PA14_17580 (Xylulose 5-phosphate/Fructose 6-phosphate phosphoketolase N-terminal domain-containing protein) in Pseudomonas aeruginosa

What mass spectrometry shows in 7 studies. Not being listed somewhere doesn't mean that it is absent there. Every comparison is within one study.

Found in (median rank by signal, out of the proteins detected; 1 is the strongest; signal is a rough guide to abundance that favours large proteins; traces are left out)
- cultured cells | #680 of 2600 (6 studies, 120 to 1200)

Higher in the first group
- 6 h vs 1 h of growth — Pseudomonas aeruginosa PA14 liquid cultures — 1.5× (n=4)

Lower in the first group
- nutrient-replete growth vs 48 h nitrogen starvation — Pseudomonas aeruginosa UCBPP-PA14 cells in MOPS minimal medium — 13× (n=4)
- 3 h vs 1 h of growth — Pseudomonas aeruginosa PA14 liquid cultures — 2.3× (n=4)